Plasmodium falciparum RNA helicase (PF3D7_0518500)

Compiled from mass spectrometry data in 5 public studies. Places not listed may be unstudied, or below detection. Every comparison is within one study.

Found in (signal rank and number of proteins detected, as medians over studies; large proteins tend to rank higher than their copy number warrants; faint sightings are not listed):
- cultured cells — rank 740 of 3800 (2 studies, 480 to 1000)
- gametocytes — rank 830 of 3300 (2 studies, 610 to 1000)
- cultured cells (Plasmodium falciparum with Homo sapiens) — rank 780 of 2500 (1 study)
- asexual blood stage (Plasmodium falciparum with Homo sapiens) — rank 2500 of 5900 (1 study)